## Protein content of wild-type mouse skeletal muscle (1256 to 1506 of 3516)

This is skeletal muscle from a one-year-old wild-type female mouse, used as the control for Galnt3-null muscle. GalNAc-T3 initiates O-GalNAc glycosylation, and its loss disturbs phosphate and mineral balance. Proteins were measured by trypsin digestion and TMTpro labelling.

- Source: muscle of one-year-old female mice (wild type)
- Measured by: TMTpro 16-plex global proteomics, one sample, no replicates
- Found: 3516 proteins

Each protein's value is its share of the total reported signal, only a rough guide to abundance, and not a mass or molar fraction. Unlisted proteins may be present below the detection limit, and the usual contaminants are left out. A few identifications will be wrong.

| Symbol | Protein id | Protein | Share (ppm) |
| --- | --- | --- | --- |
| Golga2 | Q921M4 | Golgin subfamily A member 2 | 44 |
| Cyp2c37 | P56654 | Cytochrome P450 2C37 | 44 |
| Flot1 | O08917 | Flotillin-1 | 44 |
| Slc16a3 | P57787 | Monocarboxylate transporter 4 | 44 |
| Gng12 | Q9DAS9 | Guanine nucleotide-binding protein G(I)/G(S)/G(O) subunit gamma-12 | 44 |
| Psmd14 | O35593 | 26S proteasome non-ATPase regulatory subunit 14 | 43 |
| Tom1 | O88746 | Target of Myb1 membrane trafficking protein | 43 |
| Ndufaf7 | Q9CWG8 | Protein arginine methyltransferase NDUFAF7, mitochondrial | 43 |
| Cdhr2 | E9Q7P9 | Cadherin-related family member 2 | 43 |
| Rtcb | Q99LF4 | RNA-splicing ligase RtcB homolog | 43 |
| Spag9 | Q58A65 | C-Jun-amino-terminal kinase-interacting protein 4 | 43 |
| Alg2 | Q9DBE8 | Alpha-1,3/1,6-mannosyltransferase ALG2 | 43 |
| Baiap2 | Q8BKX1 | BAR/IMD domain-containing adapter protein 2 | 43 |
| Mrps27 | Q8BK72 | Small ribosomal subunit protein mS27 | 43 |
| Ptcd3 | Q14C51 | Small ribosomal subunit protein mS39 | 43 |
| Api5 | O35841 | Apoptosis inhibitor 5 | 43 |
| Ppic | P30412 | Peptidyl-prolyl cis-trans isomerase C | 43 |
| Dap3 | Q9ER88 | Small ribosomal subunit protein mS29 | 43 |
| Stxbp3 | Q60770 | Syntaxin-binding protein 3 | 43 |
| Celf2 | Q9Z0H4 | CUGBP Elav-like family member 2 | 43 |
| Hspa2 | P17156 | Heat shock-related 70 kDa protein 2 | 43 |
| Eif4a3 | Q91VC3 | Eukaryotic initiation factor 4A-III | 43 |
| Plekho2 | Q8K124 | Pleckstrin homology domain-containing family O member 2 | 43 |
| Luc7l2 | Q7TNC4 | Putative RNA-binding protein Luc7-like 2 | 43 |
| Emilin1 | Q99K41 | EMILIN-1 | 43 |
| Ist1 | Q9CX00 | IST1 homolog | 43 |
| Slc23a1 | Q9Z2J0 | Solute carrier family 23 member 1 | 43 |
| Niban1 | Q3UW53 | Protein Niban 1 | 43 |
| Puf60 | Q3UEB3 | Poly(U)-binding-splicing factor PUF60 | 43 |
| Vps26a | P40336 | Vacuolar protein sorting-associated protein 26A | 42 |
| Hsd17b12 | O70503 | Very-long-chain 3-oxoacyl-CoA reductase | 42 |
| Prune1 | Q8BIW1 | Exopolyphosphatase PRUNE1 | 42 |
| Inpp1 | P49442 | Inositol polyphosphate 1-phosphatase | 42 |
| Dync1li2 | Q6PDL0 | Cytoplasmic dynein 1 light intermediate chain 2 | 42 |
| Mapre1 | Q61166 | Microtubule-associated protein RP/EB family member 1 | 42 |
| Czib | Q8BHG2 | CXXC motif containing zinc binding protein | 42 |
| Dhrs1 | Q99L04 | Dehydrogenase/reductase SDR family member 1 | 42 |
| Cyb5r1 | Q9DB73 | NADH-cytochrome b5 reductase 1 | 42 |
| Dnajb4 | Q9D832 | DnaJ homolog subfamily B member 4 | 42 |
| Ctnna2 | Q61301 | Catenin alpha-2 | 42 |
| Nit1 | Q8VDK1 | Deaminated glutathione amidase | 42 |
| Dhfr | P00375 | Dihydrofolate reductase | 42 |
| Tbc1d24 | Q3UUG6 | TBC1 domain family member 24 | 41 |
| Cops5 | O35864 | COP9 signalosome complex subunit 5 | 41 |
| P33monox | Q9DBN4 | Putative monooxygenase p33MONOX | 41 |
| Impdh2 | P24547 | Inosine-5'-monophosphate dehydrogenase 2 | 41 |
| Plvap | Q91VC4 | Plasmalemma vesicle-associated protein | 41 |
| Srp54 | P14576 | Signal recognition particle subunit SRP54 | 41 |
| Mogs | Q80UM7 | Mannosyl-oligosaccharide glucosidase | 41 |
| Cmas | Q99KK2 | N-acylneuraminate cytidylyltransferase | 41 |
| Slc32a1 | O35633 | Vesicular inhibitory amino acid transporter | 41 |
| Gcat | O88986 | 2-amino-3-ketobutyrate coenzyme A ligase, mitochondrial | 41 |
| Pfdn1 | Q9CWM4 | Prefoldin subunit 1 | 41 |
| Atox1 | O08997 | Copper transport protein ATOX1 | 41 |
| Caprin1 | Q60865 | Caprin-1 | 41 |
| Ckap4 | Q8BMK4 | Cytoskeleton-associated protein 4 | 41 |
| Mpp2 | Q9WV34 | MAGUK p55 subfamily member 2 | 41 |
| Iigp1 | Q9QZ85 | Interferon-inducible GTPase 1 | 41 |
| Kif1a | P33173 | Kinesin-like protein KIF1A | 41 |
| Mtatp8 | P03930 | ATP synthase F(0) complex subunit 8 | 41 |
| Eif2b4 | Q61749 | Translation initiation factor eIF2B subunit delta | 41 |
| Scrn2 | Q8VCA8 | Secernin-2 | 41 |
| Nrdc | Q8BHG1 | Nardilysin | 41 |
| Coasy | Q9DBL7 | Bifunctional coenzyme A synthase | 41 |
| Trmt1l | A2RSY6 | tRNA (guanine(27)-N(2))-dimethyltransferase | 41 |
| Rpl35a | O55142 | Large ribosomal subunit protein eL33 | 40 |
| Arfgap2 | Q99K28 | ADP-ribosylation factor GTPase-activating protein 2 | 40 |
| Rpl8 | P62918 | Large ribosomal subunit protein uL2 | 40 |
| Stom | P54116 | Stomatin | 40 |
| Mcam | Q8R2Y2 | Cell surface glycoprotein MUC18 | 40 |
| Q8VE95 | Q8VE95 | UPF0598 protein C8orf82 homolog | 40 |
| Ddx19a | Q61655 | ATP-dependent RNA helicase DDX19A | 40 |
| Sec61a1 | P61620 | Protein transport protein Sec61 subunit alpha isoform 1 | 40 |
| Hspb8 | Q9JK92 | Heat shock protein beta-8 | 40 |
| Psmb7 | P70195 | Proteasome subunit beta type-7 | 40 |
| Snx5 | Q9D8U8 | Sorting nexin-5 | 40 |
| Stim2 | P83093 | Stromal interaction molecule 2 | 40 |
| P01786 | P01786 | Ig heavy chain V region MOPC 47A | 40 |
| Cops8 | Q8VBV7 | COP9 signalosome complex subunit 8 | 40 |
| Crkl | P47941 | Crk-like protein | 40 |
| Picalm | Q7M6Y3 | Phosphatidylinositol-binding clathrin assembly protein | 40 |
| Acox3 | Q9EPL9 | Peroxisomal acyl-coenzyme A oxidase 3 | 40 |
| Gmfb | Q9CQI3 | Glia maturation factor beta | 40 |
| Ap3b1 | Q9Z1T1 | AP-3 complex subunit beta-1 | 40 |
| Ccar2 | Q8VDP4 | Cell cycle and apoptosis regulator protein 2 | 40 |
| Pdk1 | Q8BFP9 | [Pyruvate dehydrogenase (acetyl-transferring)] kinase isozyme 1, mitochondrial | 40 |
| Tor1aip1 | Q921T2 | Torsin-1A-interacting protein 1 | 40 |
| Necap1 | Q9CR95 | Adaptin ear-binding coat-associated protein 1 | 40 |
| Pbld1 | Q9DCG6 | Phenazine biosynthesis-like domain-containing protein 1 | 40 |
| Col15a1 | O35206 | Collagen alpha-1(XV) chain | 40 |
| Usp4 | P35123 | Ubiquitin carboxyl-terminal hydrolase 4 | 40 |
| Sars2 | Q9JJL8 | Serine--tRNA ligase, mitochondrial | 39 |
| Lancl2 | Q9JJK2 | LanC-like protein 2 | 39 |
| Dnaja4 | Q9JMC3 | DnaJ homolog subfamily A member 4 | 39 |
| Lrba | Q9ESE1 | Lipopolysaccharide-responsive and beige-like anchor protein | 39 |
| Cd2ap | Q9JLQ0 | CD2-associated protein | 39 |
| Cacybp | Q9CXW3 | Calcyclin-binding protein | 39 |
| Rpl28 | P41105 | Large ribosomal subunit protein eL28 | 39 |
| Cdc42bpb | Q7TT50 | Serine/threonine-protein kinase MRCK beta | 39 |
| Arl6ip5 | Q8R5J9 | PRA1 family protein 3 | 39 |
| Cluh | Q5SW19 | Clustered mitochondria protein homolog | 39 |
| Shank3 | Q4ACU6 | SH3 and multiple ankyrin repeat domains protein 3 | 39 |
| Rps5 | P97461 | Small ribosomal subunit protein uS7 | 39 |
| Stat5a | P42230 | Signal transducer and activator of transcription 5A | 39 |
| Eif4h | Q9WUK2 | Eukaryotic translation initiation factor 4H | 39 |
| Scfd1 | Q8BRF7 | Sec1 family domain-containing protein 1 | 39 |
| Esyt2 | Q3TZZ7 | Extended synaptotagmin-2 | 39 |
| Hook3 | Q8BUK6 | Protein Hook homolog 3 | 39 |
| Mtor | Q9JLN9 | Serine/threonine-protein kinase mTOR | 39 |
| Akap5 | D3YVF0 | A-kinase anchor protein 5 | 39 |
| Idi1 | P58044 | Isopentenyl-diphosphate Delta-isomerase 1 | 39 |
| Sypl2 | O89104 | Synaptophysin-like protein 2 | 39 |
| Lypla1 | P97823 | Acyl-protein thioesterase 1 | 39 |
| Hebp1 | Q9R257 | Heme-binding protein 1 | 39 |
| Hspa12b | Q9CZJ2 | Heat shock 70 kDa protein 12B | 39 |
| Kif13a | Q9EQW7 | Kinesin-like protein KIF13A | 39 |
| Mfn1 | Q811U4 | Mitofusin-1 | 39 |
| Tns3 | Q5SSZ5 | Tensin-3 | 39 |
| Hras | Q61411 | GTPase HRas | 38 |
| Rab12 | P35283 | Ras-related protein Rab-12 | 38 |
| Hnrnph2 | P70333 | Heterogeneous nuclear ribonucleoprotein H2 | 38 |
| Tsn | Q62348 | Translin | 38 |
| Tspan8 | Q8R3G9 | Tetraspanin-8 | 38 |
| Cpn2 | Q9DBB9 | Carboxypeptidase N subunit 2 | 38 |
| Tbcb | Q9D1E6 | Tubulin-folding cofactor B | 38 |
| Ablim2 | Q8BL65 | Actin-binding LIM protein 2 | 38 |
| Vamp5 | Q9Z2P8 | Vesicle-associated membrane protein 5 | 38 |
| Rheb | Q921J2 | GTP-binding protein Rheb | 38 |
| Epn1 | Q80VP1 | Epsin-1 | 38 |
| Gmds | Q8K0C9 | GDP-mannose 4,6 dehydratase | 38 |
| Ilkap | Q8R0F6 | Integrin-linked kinase-associated serine/threonine phosphatase 2C | 38 |
| Pdk4 | O70571 | [Pyruvate dehydrogenase (acetyl-transferring)] kinase isozyme 4, mitochondrial | 38 |
| Vps45 | P97390 | Vacuolar protein sorting-associated protein 45 | 37 |
| Cops6 | O88545 | COP9 signalosome complex subunit 6 | 37 |
| Galk1 | Q9R0N0 | Galactokinase | 37 |
| Hcfc1 | Q61191 | Host cell factor 1 | 37 |
| H2-K1 | P01901 | H-2 class I histocompatibility antigen, K-B alpha chain | 37 |
| Snx9 | Q91VH2 | Sorting nexin-9 | 37 |
| Arl3 | Q9WUL7 | ADP-ribosylation factor-like protein 3 | 37 |
| Dcxr | Q91X52 | L-xylulose reductase | 37 |
| Mtpn | P62774 | Myotrophin | 37 |
| Msi2 | Q920Q6 | RNA-binding protein Musashi homolog 2 | 37 |
| Tmx1 | Q8VBT0 | Thioredoxin-related transmembrane protein 1 | 37 |
| Ilf3 | Q9Z1X4 | Interleukin enhancer-binding factor 3 | 37 |
| Gbp2 | Q9Z0E6 | Guanylate-binding protein 2 | 37 |
| Afdn | Q9QZQ1 | Afadin | 37 |
| Col4a1 | P02463 | Collagen alpha-1(IV) chain | 37 |
| Ap4e1 | Q80V94 | AP-4 complex subunit epsilon-1 | 37 |
| Preb | Q9WUQ2 | Guanine nucleotide-exchange factor SEC12 | 37 |
| Echdc3 | Q9D7J9 | Enoyl-CoA hydratase domain-containing protein 3, mitochondrial | 37 |
| Eif4e | P63073 | Eukaryotic translation initiation factor 4E | 37 |
| Erap1 | Q9EQH2 | Endoplasmic reticulum aminopeptidase 1 | 37 |
| Gnpda1 | O88958 | Glucosamine-6-phosphate deaminase 1 | 37 |
| Sar1a | P36536 | Small COPII coat GTPase SAR1A | 36 |
| Osbpl8 | B9EJ86 | Oxysterol-binding protein-related protein 8 | 36 |
| Rigi | Q6Q899 | Antiviral innate immune response receptor RIG-I | 36 |
| Lsm7 | Q9CQQ8 | U6 snRNA-associated Sm-like protein LSm7 | 36 |
| Phyhipl | Q8BGT8 | Phytanoyl-CoA hydroxylase-interacting protein-like | 36 |
| Ano10 | Q8BH79 | Anoctamin-10 | 36 |
| Timm13 | P62075 | Mitochondrial import inner membrane translocase subunit Tim13 | 36 |
| Atxn2l | Q7TQH0 | Ataxin-2-like protein | 36 |
| Uba6 | Q8C7R4 | Ubiquitin-like modifier-activating enzyme 6 | 36 |
| Gspt1 | Q8R050 | Eukaryotic peptide chain release factor GTP-binding subunit ERF3A | 36 |
| Dnajc8 | Q6NZB0 | DnaJ homolog subfamily C member 8 | 36 |
| Usp24 | B1AY13 | Ubiquitin carboxyl-terminal hydrolase 24 | 36 |
| Birc6 | O88738 | Dual E2 ubiquitin-conjugating enzyme/E3 ubiquitin-protein ligase BIRC6 | 36 |
| Ptrh2 | Q8R2Y8 | Peptidyl-tRNA hydrolase 2, mitochondrial | 36 |
| Me2 | Q99KE1 | NAD-dependent malic enzyme, mitochondrial | 36 |
| P01637 | P01637 | Ig kappa chain V-V region T1 | 36 |
| Glrx5 | Q80Y14 | Glutaredoxin-related protein 5, mitochondrial | 36 |
| Hint2 | Q9D0S9 | Adenosine 5'-monophosphoramidase HINT2 | 36 |
| Cbr3 | Q8K354 | Carbonyl reductase [NADPH] 3 | 36 |
| Lypla2 | Q9WTL7 | Acyl-protein thioesterase 2 | 36 |
| Ppt1 | O88531 | Palmitoyl-protein thioesterase 1 | 36 |
| S100a10 | P08207 | Protein S100-A10 | 36 |
| Cnpy2 | Q9QXT0 | Protein canopy homolog 2 | 36 |
| Nln | Q91YP2 | Neurolysin, mitochondrial | 36 |
| Fem1al | Q8C0T1 | Protein fem-1 homolog A-like | 36 |
| Psme2 | P97372 | Proteasome activator complex subunit 2 | 36 |
| Rpl27a | P14115 | Large ribosomal subunit protein uL15 | 36 |
| Relch | Q148V7 | RAB11-binding protein RELCH | 36 |
| Fam136a | Q9CR98 | Protein FAM136A | 36 |
| Nucb1 | Q02819 | Nucleobindin-1 | 36 |
| C5 | P06684 | Complement C5 | 36 |
| Hectd1 | Q69ZR2 | E3 ubiquitin-protein ligase HECTD1 | 36 |
| Arap1 | Q4LDD4 | Arf-GAP with Rho-GAP domain, ANK repeat and PH domain-containing protein 1 | 36 |
| Prpsap2 | Q8R574 | Phosphoribosyl pyrophosphate synthase-associated protein 2 | 36 |
| Cst3 | P21460 | Cystatin-C | 36 |
| Cyp3a13 | Q64464 | Cytochrome P450 3A13 | 36 |
| Naprt | Q8CC86 | Nicotinate phosphoribosyltransferase | 36 |
| B2m | P01887 | Beta-2-microglobulin | 36 |
| Dkc1 | Q9ESX5 | H/ACA ribonucleoprotein complex subunit DKC1 | 36 |
| Stat3 | P42227 | Signal transducer and activator of transcription 3 | 36 |
| Nmt1 | O70310 | Glycylpeptide N-tetradecanoyltransferase 1 | 36 |
| Spryd4 | Q91WK1 | SPRY domain-containing protein 4 | 35 |
| Arpc5l | Q9D898 | Actin-related protein 2/3 complex subunit 5-like protein | 35 |
| S100a4 | P07091 | Protein S100-A4 | 35 |
| Inpp5k | Q8C5L6 | Inositol polyphosphate 5-phosphatase K | 35 |
| Hnrnpll | Q921F4 | Heterogeneous nuclear ribonucleoprotein L-like | 35 |
| Il16 | O54824 | Pro-interleukin-16 | 35 |
| Sh3glb2 | Q8R3V5 | Endophilin-B2 | 35 |
| Ilvbl | Q8BU33 | 2-hydroxyacyl-CoA lyase 2 | 35 |
| Inpp5a | Q7TNC9 | Inositol polyphosphate-5-phosphatase A | 35 |
| Tars3 | Q8BLY2 | Threonine--tRNA ligase 2, cytoplasmic | 35 |
| M6pr | P24668 | Cation-dependent mannose-6-phosphate receptor | 35 |
| Pin1 | Q9QUR7 | Peptidyl-prolyl cis-trans isomerase NIMA-interacting 1 | 35 |
| Lgals3 | P16110 | Galectin-3 | 35 |
| Psmd8 | Q9CX56 | 26S proteasome non-ATPase regulatory subunit 8 | 35 |
| Ppm1g | Q61074 | Protein phosphatase 1G | 35 |
| Bola1 | Q9D8S9 | BolA-like protein 1 | 35 |
| Scn1b | P97952 | Sodium channel regulatory subunit beta-1 | 35 |
| Uba5 | Q8VE47 | Ubiquitin-like modifier-activating enzyme 5 | 35 |
| Slc2a3 | P32037 | Solute carrier family 2, facilitated glucose transporter member 3 | 35 |
| Setd3 | Q91WC0 | Actin-histidine N-methyltransferase | 35 |
| Coq3 | Q8BMS4 | Ubiquinone biosynthesis O-methyltransferase, mitochondrial | 34 |
| Prkca | P20444 | Protein kinase C alpha type | 34 |
| Vwa1 | Q8R2Z5 | von Willebrand factor A domain-containing protein 1 | 34 |
| Pam | P97467 | Peptidyl-glycine alpha-amidating monooxygenase | 34 |
| Ggct | Q9D7X8 | Gamma-glutamylcyclotransferase | 34 |
| Rab4b | Q91ZR1 | Ras-related protein Rab-4B | 34 |
| Sarnp | Q9D1J3 | SAP domain-containing ribonucleoprotein | 34 |
| Timm8a1 | Q9WVA2 | Mitochondrial import inner membrane translocase subunit Tim8 A | 34 |
| Rab5b | P61021 | Ras-related protein Rab-5B | 34 |
| Snap29 | Q9ERB0 | Synaptosomal-associated protein 29 | 34 |
| Rock1 | P70335 | Rho-associated protein kinase 1 | 34 |
| Cars1 | Q9ER72 | Cysteine--tRNA ligase, cytoplasmic | 34 |
| Fmnl1 | Q9JL26 | Formin-like protein 1 | 34 |
| Gsk3b | Q9WV60 | Glycogen synthase kinase-3 beta | 34 |
| Aacs | Q9D2R0 | Acetoacetyl-CoA synthetase | 34 |
| Htra2 | Q9JIY5 | Serine protease HTRA2, mitochondrial | 34 |
| Eps8l2 | Q99K30 | Epidermal growth factor receptor kinase substrate 8-like protein 2 | 34 |
| Tmem65 | Q4VAE3 | Transmembrane protein 65 | 34 |
| Manf | Q9CXI5 | Mesencephalic astrocyte-derived neurotrophic factor | 34 |
| Cdh2 | P15116 | Cadherin-2 | 34 |
| Prr33 | Q8C494 | Proline-rich protein 33 | 34 |
| Mesd | Q9ERE7 | LRP chaperone MESD | 34 |
| Itih3 | Q61704 | Inter-alpha-trypsin inhibitor heavy chain H3 | 34 |
| Srrt | Q99MR6 | Serrate RNA effector molecule homolog | 34 |
| Actr1b | Q8R5C5 | Beta-centractin | 34 |
| Plcb3 | P51432 | 1-phosphatidylinositol 4,5-bisphosphate phosphodiesterase beta-3 | 34 |
| Tsnax | Q9QZE7 | Translin-associated protein X | 34 |
| Syne2 | Q6ZWQ0 | Nesprin-2 | 34 |
| Rpl11 | Q9CXW4 | Large ribosomal subunit protein uL5 | 34 |
| Nfu1 | Q9QZ23 | NFU1 iron-sulfur cluster scaffold homolog, mitochondrial | 34 |
| Slk | O54988 | STE20-like serine/threonine-protein kinase | 34 |
| Pts | Q9R1Z7 | 6-pyruvoyl tetrahydrobiopterin synthase | 33 |
| Arrb1 | Q8BWG8 | Beta-arrestin-1 | 33 |
| Afg1l | Q3V384 | AFG1-like ATPase | 33 |
| Mprip | P97434 | Myosin phosphatase Rho-interacting protein | 33 |
| Lsm12 | Q9D0R8 | Protein LSM12 | 33 |
| Flad1 | Q8R123 | FAD synthase | 33 |